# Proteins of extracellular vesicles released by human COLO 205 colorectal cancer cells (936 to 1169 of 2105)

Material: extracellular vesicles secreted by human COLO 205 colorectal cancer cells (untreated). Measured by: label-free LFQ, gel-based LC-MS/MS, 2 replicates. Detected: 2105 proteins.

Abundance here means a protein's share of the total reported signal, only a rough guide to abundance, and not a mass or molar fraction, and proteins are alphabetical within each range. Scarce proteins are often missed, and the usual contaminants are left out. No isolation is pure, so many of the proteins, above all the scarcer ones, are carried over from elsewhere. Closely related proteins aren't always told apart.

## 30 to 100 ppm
gene name,accession,protein name
ABCC4,O15439,ATP-binding cassette sub-family C member 4
ACTL6A/ACTL6B,O96019,Actin-like protein 6A
ADD1/ADD2,P35611,Alpha-adducin
ADGRG1,Q9Y653,Adhesion G-protein coupled receptor G1
ADSL,P30566,Adenylosuccinate lyase
ADSS2/ADSS1,P30520,Adenylosuccinate synthetase isozyme 2
AFDN,P55196,Afadin
AKR1D1,P51857,Aldo-keto reductase family 1 member D1
ALDH16A1,Q8IZ83,Aldehyde dehydrogenase family 16 member A1
ANKFY1,Q9P2R3,Rabankyrin-5
ANP32A/ANP32D/ANP32CP,P39687,Acidic leucine-rich nuclear phosphoprotein 32 family member A
ANP32B,Q92688,Acidic leucine-rich nuclear phosphoprotein 32 family member B
ANXA13,P27216,Annexin A13
APEH,P13798,Acylamino-acid-releasing enzyme
APRT,P07741,Adenine phosphoribosyltransferase
AREG,P15514,Amphiregulin
ARF4,P18085,ADP-ribosylation factor 4
ARFGEF1,Q9Y6D6,Brefeldin A-inhibited guanine nucleotide-exchange protein 1
ARHGAP18,Q8N392,Rho GTPase-activating protein 18
ATP6V0A1,Q93050,V-type proton ATPase 116 kDa subunit a 1
ATP6V1B2,P21281,"V-type proton ATPase subunit B, brain isoform"
B3GAT3/B3GAT2,O94766,Galactosylgalactosylxylosylprotein 3-beta-glucuronosyltransferase 3
BPNT1,O95861,"3'(2'),5'-bisphosphate nucleotidase 1"
BZW2,Q9Y6E2,eIF5-mimic protein 1
C11orf54,Q9H0W9,Ester hydrolase C11orf54
CACYBP,Q9HB71,Calcyclin-binding protein
CALR,P27797,Calreticulin
CAT,P04040,Catalase
CBR1,P16152,Carbonyl reductase [NADPH] 1
CCAR2,Q8N163,Cell cycle and apoptosis regulator protein 2
CD58,P19256,Lymphocyte function-associated antigen 3
CHD4,Q14839,Chromodomain-helicase-DNA-binding protein 4
CLRN3,Q8NCR9,Clarin-3
CNOT1,A5YKK6,CCR4-NOT transcription complex subunit 1
COPS3,Q9UNS2,COP9 signalosome complex subunit 3
COPS4,Q9BT78,COP9 signalosome complex subunit 4
COPS6,Q7L5N1,COP9 signalosome complex subunit 6
CORO2A,Q92828,Coronin-2A
CPNE2/CPNE5/CPNE4/…,Q96FN4,Copine-2
CSDE1,O75534,Cold shock domain-containing protein E1
CSTF1,Q05048,Cleavage stimulation factor subunit 1
DCPS,Q96C86,m7GpppX diphosphatase
DDX46,Q7L014,Probable ATP-dependent RNA helicase DDX46
DEK,P35659,Protein DEK
DERA,Q9Y315,Deoxyribose-phosphate aldolase
DLG3,Q92796,Disks large homolog 3
DNAH7,Q8WXX0,Dynein axonemal heavy chain 7
DNASE1L1,P49184,Deoxyribonuclease-1-like 1
DNPEP,Q9ULA0,Aspartyl aminopeptidase
DOCK7,Q96N67,Dedicator of cytokinesis protein 7
DOCK9,Q9BZ29,Dedicator of cytokinesis protein 9
DRG1,Q9Y295,Developmentally-regulated GTP-binding protein 1
EIF3M,Q7L2H7,Eukaryotic translation initiation factor 3 subunit M
EIF4A2,Q14240,Eukaryotic initiation factor 4A-II
EIF4E/EIF4E1B,P06730,Eukaryotic translation initiation factor 4E
EIF5B,O60841,Eukaryotic translation initiation factor 5B
EPB41L1,Q9H4G0,Band 4.1-like protein 1
ERGIC1,Q969X5,Endoplasmic reticulum-Golgi intermediate compartment protein 1
ESRP1,Q6NXG1,Epithelial splicing regulatory protein 1
FABP5/FABP5P3,Q01469,Fatty acid-binding protein 5
FAM234A,Q9H0X4,Protein FAM234A
FGFBP1,Q14512,Fibroblast growth factor-binding protein 1
FXR1,P51114,RNA-binding protein FXR1
GCLC,P48506,Glutamate--cysteine ligase catalytic subunit
GDA,Q9Y2T3,Guanine deaminase
GEMIN5,Q8TEQ6,Gem-associated protein 5
GIPC2,Q8TF65,PDZ domain-containing protein GIPC2
GLO1,Q04760,Lactoylglutathione lyase
GLUL,P15104,Glutamine synthetase
GM2A,P17900,Ganglioside GM2 activator
GNAQ,P50148,Guanine nucleotide-binding protein G(q) subunit alpha
GOLM1,Q8NBJ4,Golgi membrane protein 1
GPRC5C,Q9NQ84,G-protein coupled receptor family C group 5 member C
GPS1,Q13098,COP9 signalosome complex subunit 1
GRWD1,Q9BQ67,Glutamate-rich WD repeat-containing protein 1
GSS,P48637,Glutathione synthetase
H1-0,P07305,Histone H1.0
H1-2/H1-1/H1-6,P16403,Histone H1.2
HDAC2,Q92769,Histone deacetylase 2
HDLBP,Q00341,Vigilin
IDE,P14735,Insulin-degrading enzyme
IGF2BP2,Q9Y6M1,Insulin-like growth factor 2 mRNA-binding protein 2
IGFBP2,P18065,Insulin-like growth factor-binding protein 2
JAG1,P78504,Protein jagged-1
KPNA4,O00629,Importin subunit alpha-3
KRAS,P01116,GTPase KRas
LAD1,O00515,Ladinin-1
LAMP2,P13473,Lysosome-associated membrane glycoprotein 2
LANCL1,O43813,Glutathione S-transferase LANCL1
LCP1,P13796,Plastin-2
LFNG,Q8NES3,"Beta-1,3-N-acetylglucosaminyltransferase lunatic fringe"
LIG3,P49916,DNA ligase 3
LMNB1,P20700,Lamin-B1
LRRC47,Q8N1G4,Leucine-rich repeat-containing protein 47
LRRC57,Q8N9N7,Leucine-rich repeat-containing protein 57
MAN1A1,P33908,"Mannosyl-oligosaccharide 1,2-alpha-mannosidase IA"
MAPK1/MAPK4,P28482,Mitogen-activated protein kinase 1
MAT2B,Q9NZL9,Methionine adenosyltransferase 2 subunit beta
MEMO1,Q9Y316,Protein MEMO1
METAP1,P53582,Methionine aminopeptidase 1
MFAP3/MFAP3L,P55082,Microfibril-associated glycoprotein 3
MMP15,P51511,Matrix metalloproteinase-15
MOB4,Q9Y3A3,MOB-like protein phocein
MOV10,Q9HCE1,Helicase MOV-10
MPST,P25325,3-mercaptopyruvate sulfurtransferase
MSH2,P43246,DNA mismatch repair protein Msh2
MTA2,O94776,Metastasis-associated protein MTA2
MTREX,P42285,Exosome RNA helicase MTR4
MYBBP1A,Q9BQG0,Myb-binding protein 1A
MYG1,Q9HB07,MYG1 exonuclease
MYH10,P35580,Myosin-10
MYL12A/MYL12B/MYL9,P19105,Myosin regulatory light chain 12A
NACA,Q13765,Nascent polypeptide-associated complex subunit alpha
NAPG,Q99747,Gamma-soluble NSF attachment protein
NCBP1,Q09161,Nuclear cap-binding protein subunit 1
NDNF,Q8TB73,Protein NDNF
NF1,P21359,Neurofibromin
NHS,Q6T4R5,Actin remodeling regulator NHS
NHSL3,Q9P206,NHS-like protein 3
NIBAN1,Q9BZQ8,Protein Niban 1
NMT1/NMT2,P30419,Glycylpeptide N-tetradecanoyltransferase 1
NOTCH1,P46531,Neurogenic locus notch homolog protein 1
NOTCH2/NOTCH2NLA,Q04721,Neurogenic locus notch homolog protein 2
NTSR1,P30989,Neurotensin receptor type 1
NUTF2,P61970,Nuclear transport factor 2
OCLN,Q16625,Occludin
OSBP,P22059,Oxysterol-binding protein 1
PAK2,Q13177,Serine/threonine-protein kinase PAK 2
PALS2,Q9NZW5,Protein PALS2
PARP4,Q9UKK3,Protein mono-ADP-ribosyltransferase PARP4
PCDHAC2,Q9Y5I4,Protocadherin alpha-C2
PDCD10,Q9BUL8,Programmed cell death protein 10
PDCD6,O75340,Programmed cell death protein 6
PELI1,Q96FA3,E3 ubiquitin-protein ligase pellino homolog 1
PEPD,P12955,Xaa-Pro dipeptidase
PFKL,P17858,"ATP-dependent 6-phosphofructokinase, liver type"
PFKM,P08237,"ATP-dependent 6-phosphofructokinase, muscle type"
PGM1,P36871,Phosphoglucomutase-1
PGM2,Q96G03,Phosphopentomutase
PICALM/SNAP91,Q13492,Phosphatidylinositol-binding clathrin assembly protein
PLEKHB2,Q96CS7,Pleckstrin homology domain-containing family B member 2
PLOD2,O00469,"Procollagen-lysine,2-oxoglutarate 5-dioxygenase 2"
PLXNA1,Q9UIW2,Plexin-A1
PLXNA2/PLXNA4,O75051,Plexin-A2
POP1,Q99575,Ribonucleases P/MRP protein subunit POP1
PPP1R7,Q15435,Protein phosphatase 1 regulatory subunit 7
PRDX5,P30044,"Peroxiredoxin-5, mitochondrial"
PREP,P48147,Prolyl endopeptidase
PRNP,P04156,Major prion protein
PRPF4,O43172,U4/U6 small nuclear ribonucleoprotein Prp4
PRPF6,O94906,Pre-mRNA-processing factor 6
PSMA4,P25789,Proteasome subunit alpha type-4
PSMA7/PSMA8,O14818,Proteasome subunit alpha type-7
PSMB5,P28074,Proteasome subunit beta type-5
PSME3,P61289,Proteasome activator complex subunit 3
PTGR1,Q14914,Prostaglandin reductase 1
PTPN11,Q06124,Tyrosine-protein phosphatase non-receptor type 11
RAB1B/RAB1C,Q9H0U4,Ras-related protein Rab-1B
RBBP4,Q09028,Histone-binding protein RBBP4
RECQL,P46063,ATP-dependent DNA helicase Q1
RHOG,P84095,Rho-related GTP-binding protein RhoG
RNASET2,O00584,Ribonuclease T2
RPA1,P27694,Replication protein A 70 kDa DNA-binding subunit
RPL27,P61353,Large ribosomal subunit protein eL27
RPL35,P42766,Large ribosomal subunit protein uL29
RPS5,P46782,Small ribosomal subunit protein uS7
RPS6KA3/MAST3/MAST1/…,P51812,Ribosomal protein S6 kinase alpha-3
S100P,P25815,Protein S100-P
SCAMP1,O15126,Secretory carrier-associated membrane protein 1
SCARB1,Q8WTV0,Scavenger receptor class B member 1
SDC1,P18827,Syndecan-1
SEC13,P55735,Protein SEC13 homolog
SEC31A,O94979,Protein transport protein Sec31A
SF3A1,Q15459,Splicing factor 3A subunit 1
SF3B2,Q13435,Splicing factor 3B subunit 2
SHH,Q15465,Sonic hedgehog protein
SLC19A1,P41440,Reduced folate transporter
SLC38A1,Q9H2H9,Sodium-coupled neutral amino acid symporter 1
SLC39A14,Q15043,Metal cation symporter ZIP14
SLC43A1,O75387,Large neutral amino acids transporter small subunit 3
SLC6A6/SLC6A13/SLC6A11,P31641,Sodium- and chloride-dependent taurine transporter
SLK,Q9H2G2,STE20-like serine/threonine-protein kinase
SMC4,Q9NTJ3,Structural maintenance of chromosomes protein 4
SNAP23,O00161,Synaptosomal-associated protein 23
SNRNP40,Q96DI7,U5 small nuclear ribonucleoprotein 40 kDa protein
SNRPA,P09012,U1 small nuclear ribonucleoprotein A
SNX2,O60749,Sorting nexin-2
SRP68,Q9UHB9,Signal recognition particle subunit SRP68
SRRT,Q9BXP5,Serrate RNA effector molecule homolog
SRSF3,P84103,Serine/arginine-rich splicing factor 3
STX12,Q86Y82,Syntaxin-12
STX3,Q13277,Syntaxin-3
STX7,O15400,Syntaxin-7
SUB1,P53999,Activated RNA polymerase II transcriptional coactivator p15
SUGT1,Q9Y2Z0,Protein SGT1 homolog
SULT1A1,P50225,Sulfotransferase 1A1
TACSTD2,P09758,Tumor-associated calcium signal transducer 2
TARDBP,Q13148,TAR DNA-binding protein 43
TBCD,Q9BTW9,Tubulin-specific chaperone D
TBK1/IKBKE,Q9UHD2,Serine/threonine-protein kinase TBK1
TENM3,Q9P273,Teneurin-3
TGOLN2,O43493,Trans-Golgi network integral membrane protein 2
THOP1,P52888,Thimet oligopeptidase
TJP1,Q07157,Tight junction protein 1
TM9SF1,O15321,Transmembrane 9 superfamily member 1
TM9SF2,Q99805,Transmembrane 9 superfamily member 2
TM9SF3,Q9HD45,Transmembrane 9 superfamily member 3
TMEM59,Q9BXS4,Transmembrane protein 59
TMEM87A,Q8NBN3,Transmembrane protein 87A
TMOD3/TMOD1,Q9NYL9,Tropomodulin-3
TNFRSF21,O75509,Tumor necrosis factor receptor superfamily member 21
TNKS1BP1,Q9C0C2,182 kDa tankyrase-1-binding protein
TOP2A,P11388,DNA topoisomerase 2-alpha
TOR1B,O14657,Torsin-1B
TPM1,P09493,Tropomyosin alpha-1 chain
TPM4,P67936,Tropomyosin alpha-4 chain
TPR,P12270,Nucleoprotein TPR
TSPAN14,Q8NG11,Tetraspanin-14
TSPAN15,O95858,Tetraspanin-15
TTLL12,Q14166,Tubulin--tyrosine ligase-like protein 12
TUBA1C,Q9BQE3,Tubulin alpha-1C chain
TUBA4A,P68366,Tubulin alpha-4A chain
TUBG1/TUBG2,P23258,Tubulin gamma-1 chain
TXNL1,O43396,Thioredoxin-like protein 1
U2AF2,P26368,Splicing factor U2AF 65 kDa subunit
UBA6,A0AVT1,Ubiquitin-like modifier-activating enzyme 6
UCHL5,Q9Y5K5,Ubiquitin carboxyl-terminal hydrolase isozyme L5
ULK3,Q6PHR2,Serine/threonine-protein kinase ULK3
VPS28,Q9UK41,Vacuolar protein sorting-associated protein 28 homolog
VPS36,Q86VN1,Vacuolar protein-sorting-associated protein 36
VWA1,Q6PCB0,von Willebrand factor A domain-containing protein 1
WDR18,Q9BV38,WD repeat-containing protein 18
XIAP,P98170,E3 ubiquitin-protein ligase XIAP
XPNPEP1,Q9NQW7,Xaa-Pro aminopeptidase 1